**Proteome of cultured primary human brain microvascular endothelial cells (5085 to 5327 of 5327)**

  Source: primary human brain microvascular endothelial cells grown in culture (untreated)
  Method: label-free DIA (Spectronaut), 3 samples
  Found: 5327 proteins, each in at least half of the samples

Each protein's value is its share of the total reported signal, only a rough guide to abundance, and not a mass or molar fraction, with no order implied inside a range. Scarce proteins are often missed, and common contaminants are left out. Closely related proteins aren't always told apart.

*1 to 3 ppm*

| gene name | description |
| --- | --- |
| ABL2 | Tyrosine-protein kinase ABL2 |
| ACTR5 | Actin-related protein 5 |
| ADAMTS4 | A disintegrin and metalloproteinase with thrombospondin motifs 4 |
| ALG10/ALG10B | Dol-P-Glc:Glc(2)Man(9)GlcNAc(2)-PP-Dol alpha-1,2-glucosyltransferase |
| ATG13 | Autophagy-related protein 13 |
| ATG2B | Autophagy-related protein 2 homolog B |
| ATXN3 | Ataxin-3 |
| BMP2K | BMP-2-inducible protein kinase |
| C2orf49 | Ashwin |
| C7orf25 | UPF0415 protein C7orf25 |
| CALHM5 | Calcium homeostasis modulator protein 5 |
| CCDC90B | Coiled-coil domain-containing protein 90B, mitochondrial |
| CDK5RAP1 | Mitochondrial tRNA methylthiotransferase CDK5RAP1 |
| CDK6 | Cyclin-dependent kinase 6 |
| CHAC2 | Glutathione-specific gamma-glutamylcyclotransferase 2 |
| CHM | Rab proteins geranylgeranyltransferase component A 1 |
| CSRP2 | Cysteine and glycine-rich protein 2 |
| CUTC | Copper homeostasis protein cutC homolog |
| CWC25 | Pre-mRNA-splicing factor CWC25 homolog |
| CYHR1 |  |
| DCAKD | Dephospho-CoA kinase domain-containing protein |
| DCBLD1 | Discoidin, CUB and LCCL domain-containing protein 1 |
| DGKQ | Diacylglycerol kinase theta |
| DHX34 | Probable ATP-dependent RNA helicase DHX34 |
| DPH2 | 2-(3-amino-3-carboxypropyl)histidine synthase subunit 2 |
| ELOA | Elongin-A |
| ENPP4 | Bis(5'-adenosyl)-triphosphatase ENPP4 |
| EPB41L5 | Band 4.1-like protein 5 |
| EPHA4 | Ephrin type-A receptor 4 |
| FAM172A |  |
| FAM210B | Protein FAM210B, mitochondrial |
| FOXO1 | Forkhead box protein O1 |
| FRMD6 | FERM domain-containing protein 6 |
| GARRE1 | Granule associated Rac and RHOG effector protein 1 |
| GCOM1 |  |
| GPRIN1 | G protein-regulated inducer of neurite outgrowth 1 |
| HELZ2 | 3'-5' exoribonuclease HELZ2 |
| IGF1R | Insulin-like growth factor 1 receptor |
| IL4R | Interleukin-4 receptor subunit alpha |
| IRF2BP1 | Interferon regulatory factor 2-binding protein 1 |
| KIF3B | Kinesin-like protein KIF3B |
| KIF3C | Kinesin-like protein KIF3C |
| KIN | DNA/RNA-binding protein KIN17 |
| KLF16 | Krueppel-like factor 16 |
| KLHDC3 | Kelch domain-containing protein 3 |
| KMT2D | Histone-lysine N-methyltransferase 2D |
| LDB2 | LIM domain-binding protein 2 |
| LMBRD1 | Lysosomal cobalamin transport escort protein LMBD1 |
| LONP2 | Lon protease homolog 2, peroxisomal |
| MAPKAP1 | Target of rapamycin complex 2 subunit MAPKAP1 |
| MARK3 | MAP/microtubule affinity-regulating kinase 3 |
| MDC1 | Mediator of DNA damage checkpoint protein 1 |
| MIB1 | E3 ubiquitin-protein ligase MIB1 |
| MKLN1 | Muskelin |
| MOCS3 | Adenylyltransferase and sulfurtransferase MOCS3 |
| MSH3 | DNA mismatch repair protein Msh3 |
| MTIF2 | Translation initiation factor IF-2, mitochondrial |
| MX1 | Interferon-induced GTP-binding protein Mx1 |
| NCOA4 | Nuclear receptor coactivator 4 |
| NEK3 | Serine/threonine-protein kinase Nek3 |
| NUF2 | Kinetochore protein Nuf2 |
| OCC1 | Overexpressed in colon carcinoma 1 protein |
| OXSM | 3-oxoacyl-[acyl-carrier-protein] synthase, mitochondrial |
| PACC1 | Proton-activated chloride channel |
| PARP9 | Protein mono-ADP-ribosyltransferase PARP9 |
| PCIF1 | mRNA (2'-O-methyladenosine-N(6)-)-methyltransferase |
| PEX1 | Peroxisomal ATPase PEX1 |
| PHACTR2 | Phosphatase and actin regulator 2 |
| PLD2 | Phospholipase D2 |
| PPP1R16B | Protein phosphatase 1 regulatory inhibitor subunit 16B |
| PRTFDC1 | Phosphoribosyltransferase domain-containing protein 1 |
| R3HDM1 | R3H domain-containing protein 1 |
| RAP2C | Ras-related protein Rap-2c |
| RBSN | Rabenosyn-5 |
| RCHY1 | RING finger and CHY zinc finger domain-containing protein 1 |
| REL | Proto-oncogene c-Rel |
| RGCC | Regulator of cell cycle RGCC |
| RICTOR | Rapamycin-insensitive companion of mTOR |
| RNF113A | E3 ubiquitin-protein ligase RNF113A |
| RWDD1 | RWD domain-containing protein 1 |
| SAMD4B | Protein Smaug homolog 2 |
| SEL1L3 | Protein sel-1 homolog 3 |
| SESTD1 | SEC14 domain and spectrin repeat-containing protein 1 |
| SFXN4 | Sideroflexin-4 |
| SGTB | Small glutamine-rich tetratricopeptide repeat-containing protein beta |
| SH2B3 | SH2B adapter protein 3 |
| SLC15A4 | Solute carrier family 15 member 4 |
| SLC20A1 | Sodium-dependent phosphate transporter 1 |
| SLC4A2 | Anion exchange protein 2 |
| SMARCD1 | SWI/SNF-related matrix-associated actin-dependent regulator of chromatin subfamily D member 1 |
| SMG7 | Nonsense-mediated mRNA decay factor SMG7 |
| SOX17 | Transcription factor SOX-17 |
| SP3 | Transcription factor Sp3 |
| SPG11 | Spatacsin |
| SPIN1 | Spindlin-1 |
| STRBP | Spermatid perinuclear RNA-binding protein |
| STRIP2 | Striatin-interacting protein 2 |
| SYF2 | Pre-mRNA-splicing factor SYF2 |
| TAF8 | Transcription initiation factor TFIID subunit 8 |
| TANGO6 | Transport and Golgi organization protein 6 homolog |
| TCF4 | Transcription factor 4 |
| TEPSIN | AP-4 complex accessory subunit Tepsin |
| TLK1 | Serine/threonine-protein kinase tousled-like 1 |
| TNIP1 | TNFAIP3-interacting protein 1 |
| TRAF7 | E3 ubiquitin-protein ligase TRAF7 |
| TRIM33 | E3 ubiquitin-protein ligase TRIM33 |
| UBE2J2 | Ubiquitin-conjugating enzyme E2 J2 |
| ZER1 | Protein zer-1 homolog |
| ZFAND5 | AN1-type zinc finger protein 5 |
| ZKSCAN1 | Zinc finger protein with KRAB and SCAN domains 1 |
| ZMYM2 | Zinc finger MYM-type protein 2 |
| ZNF512B | Zinc finger protein 512B |

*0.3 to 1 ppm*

| gene | description |
| --- | --- |
| ADARB1 | Double-stranded RNA-specific editase 1 |
| ADGRE5 | Adhesion G protein-coupled receptor E5 |
| AKAP1 | A-kinase anchor protein 1, mitochondrial |
| ARHGAP5 | Rho GTPase-activating protein 5 |
| ARHGEF11 | Rho guanine nucleotide exchange factor 11 |
| ARHGEF6 | Rho guanine nucleotide exchange factor 6 |
| ATF7 | Cyclic AMP-dependent transcription factor ATF-7 |
| ATR | Serine/threonine-protein kinase ATR |
| AURKB | Aurora kinase B |
| BAP1 | Ubiquitin carboxyl-terminal hydrolase BAP1 |
| BCL9L | B-cell CLL/lymphoma 9-like protein |
| C16orf70 |  |
| C2CD2L | Phospholipid transfer protein C2CD2L |
| CARNMT1 | Carnosine N-methyltransferase |
| CCDC137 | Coiled-coil domain-containing protein 137 |
| CCNB1 | G2/mitotic-specific cyclin-B1 |
| CDC42EP4 | Cdc42 effector protein 4 |
| CENPH | Centromere protein H |
| CEP85 | Centrosomal protein of 85 kDa |
| CHD3 | Chromodomain-helicase-DNA-binding protein 3 |
| CLN3 | Battenin |
| CRACD | Capping protein-inhibiting regulator of actin dynamics |
| CRYBG3 | Very large A-kinase anchor protein |
| DCAF1 | DDB1- and CUL4-associated factor 1 |
| DCAF10 | DDB1- and CUL4-associated factor 10 |
| DNAJC17 | DnaJ homolog subfamily C member 17 |
| EIF1B | Eukaryotic translation initiation factor 1b |
| EML2 | Echinoderm microtubule-associated protein-like 2 |
| EPG5 | Ectopic P granules protein 5 homolog |
| ERCC4 | DNA repair endonuclease XPF |
| ERCC5 | DNA excision repair protein ERCC-5 |
| ETV6 | Transcription factor ETV6 |
| FAM76B | Protein FAM76B |
| FANCD2 | Fanconi anemia group D2 protein |
| FANCI | Fanconi anemia group I protein |
| FBXL15 | F-box/LRR-repeat protein 15 |
| FBXL20 | F-box/LRR-repeat protein 20 |
| FES | Tyrosine-protein kinase Fes/Fps |
| FILIP1L | Filamin A-interacting protein 1-like |
| FMR1 | Fragile X messenger ribonucleoprotein 1 |
| FOXC2 | Forkhead box protein C2 |
| GGACT | Gamma-glutamylaminecyclotransferase |
| GPAM | Glycerol-3-phosphate acyltransferase 1, mitochondrial |
| GPCPD1 | Glycerophosphocholine phosphodiesterase GPCPD1 |
| GPN3 | GPN-loop GTPase 3 |
| GRB14 | Growth factor receptor-bound protein 14 |
| GTF2H1 | General transcription factor IIH subunit 1 |
| HEATR6 | HEAT repeat-containing protein 6 |
| HERC1 | Probable E3 ubiquitin-protein ligase HERC1 |
| IFIT5 | Interferon-induced protein with tetratricopeptide repeats 5 |
| KIF14 | Kinesin-like protein KIF14 |
| KIF23 | Kinesin-like protein KIF23 |
| KIFC1 | Kinesin-like protein KIFC1 |
| LRRC41 | Leucine-rich repeat-containing protein 41 |
| LRRC8D | Volume-regulated anion channel subunit LRRC8D |
| LTBR | Tumor necrosis factor receptor superfamily member 3 |
| MADD | MAP kinase-activating death domain protein |
| MAN2B2 | Epididymis-specific alpha-mannosidase |
| MED22 | Mediator of RNA polymerase II transcription subunit 22 |
| METTL14 | N(6)-adenosine-methyltransferase non-catalytic subunit METTL14 |
| MGA | MAX gene-associated protein |
| MPPE1 | Metallophosphoesterase 1 |
| MYRIP | Rab effector MyRIP |
| N4BP3 | NEDD4-binding protein 3 |
| NCAPG2 | Condensin-2 complex subunit G2 |
| NCS1 | Neuronal calcium sensor 1 |
| NOL8 | Nucleolar protein 8 |
| ODF2 | Outer dense fiber protein 2 |
| OTUD7B | OTU domain-containing protein 7B |
| OXR1 | Oxidation resistance protein 1 |
| PARD3 | Partitioning defective 3 homolog |
| PCNX3 | Pecanex-like protein 3 |
| PHIP | PH-interacting protein |
| PHLDA3 | Pleckstrin homology-like domain family A member 3 |
| PKP4 | Plakophilin-4 |
| PLEKHA3 | Pleckstrin homology domain-containing family A member 3 |
| PLK1 | Serine/threonine-protein kinase PLK1 |
| POLR3B | DNA-directed RNA polymerase III subunit RPC2 |
| PPP3R1 | Calcineurin subunit B type 1 |
| PSMG3 | Proteasome assembly chaperone 3 |
| PSTPIP2 | Proline-serine-threonine phosphatase-interacting protein 2 |
| PXK | PX domain-containing protein kinase-like protein |
| QRSL1 | Glutamyl-tRNA(Gln) amidotransferase subunit A, mitochondrial |
| RB1CC1 | RB1-inducible coiled-coil protein 1 |
| RHBDF2 | Inactive rhomboid protein 2 |
| RNF169 | E3 ubiquitin-protein ligase RNF169 |
| RNGTT | mRNA-capping enzyme |
| S100A8 | Protein S100-A8 |
| SAMD4A | Protein Smaug homolog 1 |
| SBF2 | Myotubularin-related protein 13 |
| SCAF1 | Splicing factor, arginine/serine-rich 19 |
| SDHAF2 | Succinate dehydrogenase assembly factor 2, mitochondrial |
| SDHC | Succinate dehydrogenase cytochrome b560 subunit, mitochondrial |
| SENP2 | Sentrin-specific protease 2 |
| SEPTIN5 | Septin-5 |
| SETD2 | Histone-lysine N-methyltransferase SETD2 |
| SGF29 | SAGA-associated factor 29 |
| SMG6 | Telomerase-binding protein EST1A |
| SNX21 | Sorting nexin-21 |
| SPAG5 | Sperm-associated antigen 5 |
| SPECC1 | Cytospin-B |
| SPEN | Msx2-interacting protein |
| STK3 | Serine/threonine-protein kinase 3 |
| TARBP1 | tRNA (guanosine(18)-2'-O)-methyltransferase TARBP1 |
| THEM4 | Acyl-coenzyme A thioesterase THEM4 |
| TNRC6A | Trinucleotide repeat-containing gene 6A protein |
| TOP3A | DNA topoisomerase 3-alpha |
| TRPV4 | Transient receptor potential cation channel subfamily V member 4 |
| TTC17 | Tetratricopeptide repeat protein 17 |
| TTK | Dual specificity protein kinase TTK |
| TUT1 | Speckle targeted PIP5K1A-regulated poly(A) polymerase |
| TYSND1 | Peroxisomal leader peptide-processing protease |
| UBN1 | Ubinuclein-1 |
| USP34 | Ubiquitin carboxyl-terminal hydrolase 34 |
| USP38 | Ubiquitin carboxyl-terminal hydrolase 38 |
| USP53 | Ubiquitin carboxyl-terminal hydrolase 53 |
| UTP11 | Probable U3 small nucleolar RNA-associated protein 11 |
| VEZF1 | Vascular endothelial zinc finger 1 |
| VPS13A | Intermembrane lipid transfer protein VPS13A |
| WDR47 | WD repeat-containing protein 47 |
| WDR59 | GATOR2 complex protein WDR59 |
| YAF2 | YY1-associated factor 2 |
| YJU2 | Splicing factor YJU2 |
| ZEB1 | Zinc finger E-box-binding homeobox 1 |
| ZFYVE26 | Zinc finger FYVE domain-containing protein 26 |
| ZNF146 | Zinc finger protein OZF |
| ZNF330 | Zinc finger protein 330 |
| ZNF658B/ZNF658 | Zinc finger protein 658B |
| _NLSTFAVDGKDC[Carbamidomethyl |  |

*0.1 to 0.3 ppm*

| gene name | protein |
| --- | --- |
| BAG1 | BAG family molecular chaperone regulator 1 |
| PKN3 | Serine/threonine-protein kinase N3 |